Title: Actinorhodin polyketide putative beta-ketoacyl synthase 2 (SCO5088), Streptomyces coelicolor

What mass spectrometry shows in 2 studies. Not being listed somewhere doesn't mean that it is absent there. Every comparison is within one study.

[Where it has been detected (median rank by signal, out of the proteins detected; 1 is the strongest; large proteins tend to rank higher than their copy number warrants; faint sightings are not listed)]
- cultured cells  rank 840 of 2000 (1 study)

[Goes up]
- Streptomyces coelicolor colonies grown on SFM agar; strain 2H1A vs wild type: 43× (n=3)
- Streptomyces coelicolor colonies grown on SFM agar; strain 2H1I vs wild type: 42× (n=3)
- Streptomyces coelicolor colonies grown on SFM agar; strain 8H1B vs wild type: 97× (n=3)
- Streptomyces coelicolor colonies grown on SFM agar; strain 9H1A vs wild type: 58× (n=3)
- Streptomyces coelicolor colonies grown on SFM agar; strain 9H1B vs wild type: 85× (n=3)
- Streptomyces coelicolor A3(2) scbA deletion strains grown on solid 79NG medium; atrA overexpression vs empty vector, both in scbA deletion strain, 27 h: 36× (n=3)